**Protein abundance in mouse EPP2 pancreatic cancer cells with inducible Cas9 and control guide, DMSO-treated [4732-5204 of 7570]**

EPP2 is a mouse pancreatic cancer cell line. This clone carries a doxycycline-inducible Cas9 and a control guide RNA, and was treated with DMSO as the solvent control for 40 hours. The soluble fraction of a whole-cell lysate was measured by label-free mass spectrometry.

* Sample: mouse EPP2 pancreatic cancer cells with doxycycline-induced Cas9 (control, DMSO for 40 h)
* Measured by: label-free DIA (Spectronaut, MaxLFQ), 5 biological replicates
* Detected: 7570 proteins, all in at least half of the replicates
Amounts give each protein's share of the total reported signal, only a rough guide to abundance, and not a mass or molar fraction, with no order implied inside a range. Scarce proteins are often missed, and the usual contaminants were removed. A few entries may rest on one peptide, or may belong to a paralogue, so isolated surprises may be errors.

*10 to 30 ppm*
* Atp2b2
* Bcs1l
* Cab39l
* Ccdc59
* Ccdc88a
* Chd2
* Cpe
* Dcaf5
* Dhx34
* Dip2b
* Fah
* Fbxw8
* Inpp5b
* Iscu
* Itpk1
* Lsm1
* Mark3
* Mcrip1
* Msh3
* Ncbp2as2
* Nr2c1
* Ntn1
* Nudt19
* Nufip1
* Obscn
* Parvb
* Patz1
* Pkd1l2
* Ptprj
* Protein Njmu-R1 (Q9CYI0)
* Rabl3
* Rapgef6
* Rel
* Rnaseh1
* Rras2
* Scd2
* Selenoo
* Sh3d19
* Stx7
* Taf5l
* Tfcp2
* Tor2a
* Txn2
* Usp40
* Utp11
* Zfp1

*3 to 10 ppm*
* Abcb1b
* Abhd11
* Adam9
* Add2
* Adgra2
* Adnp2
* Aebp2
* Aff4
* Airim
* Akap13
* Alcam
* Aldh4a1
* Alg11
* Alkbh6
* Angptl2
* Ankmy2
* Ankrd50
* Ap4e1
* Ap4m1
* Apba3
* Arfrp1
* Arglu1
* Arhgap11a
* Arhgap12
* Arhgap29
* Arid4b
* Arl2bp
* Asrgl1
* Asxl1
* Atad5
* Atf1
* Atg5
* Atn1
* Atr
* AU041133
* Banp
* Bcl10
* Bcl2
* Bcl2l1
* Bcl9l
* Bpgm
* Brd1
* Brd9
* Brpf1
* Brwd1
* Btbd1
* Bud13
* Camsap1
* Camsap2
* Carmil2
* Ccdc40
* Ccdc61
* Cd9
* Cda
* Cdan1
* Cdca2
* Cdh2
* Cdpf1
* Cdyl
* Cenph
* Cenpp
* Cfap298
* Cgas
* Chkb
* Chst14
* Cic
* Ckb
* Clu
* Cnep1r1
* Cnot6l
* Coa6
* Cog1
* Coil
* Col3a1
* Col5a1
* Commd1
* Commd6
* Coq3
* Coq5
* Coq6
* Coq9
* Coro7
* Cox6a1
* Cpt1a
* Cr1l
* Csnk1g3
* Cthrc1
* Ctu1
* Cuedc2
* Cyb5r4
* Cybc1
* Dalrd3
* Dcp2
* Ddhd1
* Dhx35
* Dna2
* Dnajc19
* Dnm3
* Dock9
* Drosha
* Dusp11
* Dusp3
* Dzip3
* Ecm1
* Efr3a
* Egfr
* Eif2ak4
* Eml5
* Eno2
* taurus) similar to apolipoprotein B, partial (ENSEMBL:ENSBTAP00000032840)
* taurus) similar to C4b-binding protein alpha chain (ENSEMBL:ENSBTAP00000034412)
* Entpd7
* Ergic3
* Esco2
* Espl1
* Etv6
* Faap100
* Fam117b
* Fam118b
* Fam185a
* Fam193a
* Fam20b
* Fam234a
* Fam32a
* Farp2
* Fbn1
* Fbxl8
* Fcsk
* Fech
* Fem1b
* Fhip2b
* Filip1l
* Fiz1
* Fkbp15
* Foxp4
* Gaa
* Gabpb2
* Gan
* Gins1
* Gins3
* Gja1
* Gla
* Gm4631
* Gon4l
* Gorab
* Gramd4
* Grtp1
* Gstcd
* Gstm2
* H2-L
* Haus8
* Hdac10
* Hdac7
* Hgsnat
* Hsd17b7
* Hsf1
* Hus1
* Hycc1
* Hypk
* Ice2
* Ier3ip1
* Igsf8
* Ilrun
* Ilvbl
* Ino80
* Iqcb1
* Iqce
* Irgq
* Isca1
* Isoc2a
* Itpr1
* Jmjd1c
* Junb
* Jup
* Kat14
* Kat8
* Kctd10
* Kctd12
* Kmt2d
* Lamtor3
* Ldlrap1
* Leng1
* Lgals7
* Limd1
* Lipt1
* Lman2l
* Lmf1
* Lpcat2
* Lpcat3
* Lrch4
* Man1b1
* Map1lc3a
* Map2
* Mapk11
* Mapk7
* Mapk9
* Marf1
* Mau2
* Max
* Mbtd1
* Mbtps1
* Mcl1
* Mcts2
* Med31
* Metap1d
* Mettl17
* Mff
* Mgme1
* Micu2
* Mideas
* Mier1
* Mis18bp1
* Mnt
* Mob2
* Mon1b
* Mpg
* Mrnip
* Mrpl30
* Mrpl51
* Mrpl52
* Mrps18a
* Mrps18c
* Mrtfa
* Msantd2
* Mtco1
* Mtf2
* Mtg1
* Mthfd2l
* Mtnd1
* Mtres1
* Mtrr
* Naa12
* Nars2
* Nbea
* Ncam1
* Ncoa3
* Ndufa11
* Ndufa12
* Ndufs5
* Nfil3
* Notch3
* Nprl3
* Nr2c2
* Nrde2
* Nubpl
* Nucb1
* Nup42
* Ogfod3
* Ormdl3
* Os9
* Otulin
* Oxr1
* Pan2
* Pan3
* Pank1
* Pank3
* Parp16
* Pccb
* Pcgf2
* Pdp1
* Pdp2
* Pdpr
* Pear1
* Pex16
* Pex5
* Pgghg
* Pgpep1
* Phf2
* Phldb2
* Pik3cb
* Pkn1
* Plxna1
* Pnisr
* Polm
* Polr3d
* Polr3f
* Ppt1
* Prdm10
* Prkag2
* Prkd2
* Prkg2
* Prmt9
* Prr11
* Prr12
* Psap
* Psmc3ip
* Pten
* Pygo2
* UPF0711 protein C18orf21 homolog (Q5XFZ0)
* Uncharacterized protein KIAA1143 homolog (Q8K039)
* Uncharacterized protein C9orf40 homolog (Q8VCE4)
* UPF0598 protein C8orf82 homolog (Q8VE95)
* Ashwin (Q922M7)
* UPF0449 protein C19orf25 homolog (Q9D7E4)
* R3hcc1
* Rab3a
* Rabep2
* Rabl2
* Rad51c
* Rai1
* Ralgapa1
* Ranbp10
* Rbm45
* Rc3h1
* Rcc1l
* Rce1
* Recql
* Recql4
* Rhobtb3
* Ripor1
* Rmdn1
* Rmdn3
* Rmnd5a
* Rnf14
* Rnf214
* Rnf4
* Rpp21
* Rttn
* Runx1
* Runx2
* Sars2
* Sbno2
* Scaf1
* Scpep1
* Sdf2
* Selenon
* Selenot
* Serpinb6e
* Setd2
* Sgf29
* Sgpp1
* Sinhcaf
* Slc20a2
* Slc38a10
* Slc39a14
* Slc5a3
* Slc7a1
* Snx30
* Sowahc
* Sp2
* Spdl1
* Spen
* Spmap1
* Spryd7
* Sqle
* Srebf2
* Ssbp4
* St3gal2
* Stard4
* Stx18
* Stx6
* Supt20h
* Surf1
* Suv39h1
* Suv39h2
* Taf10
* Taf2
* Taf4
* Taf6
* Taf8
* Tasor
* Tasor2
* Tbc1d1
* Tbc1d10b
* Tbc1d22a
* Tbc1d25
* Tbc1d4
* Tbc1d9b
* Ten1
* Terf1
* Tfe3
* Thap12
* Timm17b
* Timm23
* Timm29
* Timm8a1
* Timm8b
* Timmdc1
* Tinagl1
* Tipin
* Tlk1
* Tmem131
* Tmem160
* Tmem223
* Tmem259
* Tnc
* Tnrc6c
* Traf2
* Traf6
* Trappc8
* Trex1
* Trim27
* Trip11
* Trit1
* Trmt11
* Trmu
* Trub2
* Tsc22d2
* Ttc38
* Tut4
* Uqcc4
* Use1
* Usp25
* Usp28
* Utp14b
* Utp23
* Vamp7
* Vdac1
* Vma22
* Wdr19
* Wdr37
* Wdr59
* Wrap53
* Wwc2
* Xrcc4
* Xylb
* Ybey
* Zbtb44
* Zdhhc6
* Zfand1
* Zfand2b
* Zfyve21
* Znf219
* Znf263
* Znf428
* Znf592
* Znhit3